Negative-mode metabolite panel of quadriceps muscle from young male C57BL/6J mice

Young male C57BL/6J mice, about three months old, were injected intraperitoneally with phosphate-buffered saline as a control. Quadriceps muscle was flash-frozen three hours later. Polar metabolites were then measured with a targeted negative-mode triple-quadrupole LC-MS/MS panel.

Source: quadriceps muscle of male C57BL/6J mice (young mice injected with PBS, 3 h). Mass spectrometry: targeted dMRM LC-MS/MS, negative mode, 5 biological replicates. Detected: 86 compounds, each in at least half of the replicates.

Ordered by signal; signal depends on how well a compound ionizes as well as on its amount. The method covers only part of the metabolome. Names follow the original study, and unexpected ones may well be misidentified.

- Malic acid
- Taurine
- IMP
- Glutathione
- Lactic acid
- Creatine
- Glutamic acid
- Succinic acid
- dGMP
- UMP
- Aspartic acid
- NAD+
- Pyruvic acid
- Pantothenic acid
- Arabinose 5-phosphate
- 3-Hydroxybutyric acid
- CMP
- Methionine
- N-Acetylaspartylglutamic acid
- Glycerol 3-phosphate
- Uric acid
- Malonic acid
- N-Acetylaspartic acid
- Tyrosine
- Xanthine
- Phosphoenolpyruvic acid
- Tryptophan
- cis-Aconitic acid
- Glutamine
- Glutathione disulfide
- 2-Oxoglutaric acid
- dGDP
- 2-Phosphoglyceric acid
- Threonine
- Hypoxanthine
- Uridine
- Taurocholic acid
- Dihydroxyacetone phosphate
- Adenylosuccinic acid
- Creatinine
- Maleic acid
- Citrulline
- Serine
- Mevalonic acid
- S-Adenosylhomocysteine
- Pyridoxal 5'-phosphate
- Carnitine
- Arginine
- gamma-Glutamylcysteine
- Sedoheptulose 7-phosphate
- Histidine
- IDP
- N-Acetylglutamic acid
- N-Acetylneuraminic acid
- N-Acetylglucosamine phosphate
- Homocitric acid
- Uracil
- trans-4-Hydroxyproline
- 5'-Methylthioadenosine
- Glycine
- Ketoleucine
- Itaconic acid
- Adenine
- N-Carbamoylaspartic acid
- Xanthosine
- Isoleucine
- Cysteine
- UDP-N-acetylglucosamine
- Glyceric acid
- 4-Pyridoxic acid
- Acetoacetic acid
- Asparagine
- Allantoin
- Proline
- dGTP
- cAMP
- Orotic acid
- Thiamine
- FAD
- dCMP
- Argininosuccinic acid
- Leucine
- UDP
- Riboflavin
- Cytidine
- dAMP

IMP, lactic acid and creatine rank high, which fits skeletal muscle. In muscle, AMP is deaminated to IMP during energy turnover, and creatine, as phosphocreatine, forms the phosphagen store. Glutathione and taurine, both abundant in muscle, are also near the top.